**Chlamydomonas reinhardtii CHLRE_12g525200v5 (Nucleolar protein 56)**

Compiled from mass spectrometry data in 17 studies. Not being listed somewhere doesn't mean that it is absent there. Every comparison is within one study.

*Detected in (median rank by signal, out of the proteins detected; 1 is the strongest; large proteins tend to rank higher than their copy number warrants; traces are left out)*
  cultured cells: rank 400 of 2600 (13 studies, middle half 350 to 610)

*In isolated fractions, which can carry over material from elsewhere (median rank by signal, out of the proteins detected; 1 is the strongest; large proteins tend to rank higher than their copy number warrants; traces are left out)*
  cultured cells, nucleus: rank 20 of 460 (1 study)
  cultured cells, membranes: rank 91 of 1800 (1 study)
  cultured cells, thylakoids: rank 260 of 2200 (1 study)
  cultured cells, extracellular vesicles: rank 230 of 1400 (1 study)